Title: Gallus gallus SAM_MT_RSMB_NOP domain-containing protein (NOP2) [A0A1D5PWL1]

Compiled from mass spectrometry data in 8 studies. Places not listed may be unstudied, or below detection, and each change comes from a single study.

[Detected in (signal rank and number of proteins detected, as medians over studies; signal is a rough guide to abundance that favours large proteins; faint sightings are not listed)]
• midbrain	no. 690 of 5800 (1 study)
• chondrogenic micromass culture	no. 830 of 5900 (1 study)
• DT40 cells	no. 810 of 5100 (2 studies, 570 to 1100)
• bursa of Fabricius (Gallus gallus with Reticuloendotheliosis virus)	no. 1100 of 5600 (1 study)
• embryonic fibroblasts	no. 720 of 2300 (1 study)
• liver	no. 2100 of 5300 (1 study)

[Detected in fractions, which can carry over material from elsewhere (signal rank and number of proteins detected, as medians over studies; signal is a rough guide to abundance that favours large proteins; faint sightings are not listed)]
• DT40 cells, chromatin	no. 210 of 4200 (1 study)

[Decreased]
• chondrogenic micromass cultures from chicken embryonic limb bud chondroprogenitor cells; day 15 vs day 1 of chondrogenic culture: 1.8x (n=3)
• chondrogenic micromass cultures from chicken embryonic limb bud chondroprogenitor cells; day 6 vs day 1 of chondrogenic culture: 2.1x (n=3)

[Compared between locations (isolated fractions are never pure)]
• Gallus gallus embryo cells; migrasomes (collagen) vs cell body: 2.2x lower (n=3)
• Gallus gallus embryo cells; migrasomes (trypsin) vs cell body: 1.7x lower (n=2)